ER membrane protein complex subunit 1 (LOC123180745) in Triticum aestivum

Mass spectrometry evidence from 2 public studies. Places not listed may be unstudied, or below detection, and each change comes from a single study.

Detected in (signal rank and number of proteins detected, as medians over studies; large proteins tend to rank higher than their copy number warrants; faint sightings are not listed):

- root; #580 of 6100 (1 study)
- leaf; #1800 of 4100 (1 study)

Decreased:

- leaves of hydroponically grown wheat seedlings (cultivar Leningradskaya 6); drought (20% PEG-6000, 8 days) vs control: 1.4× (n=3)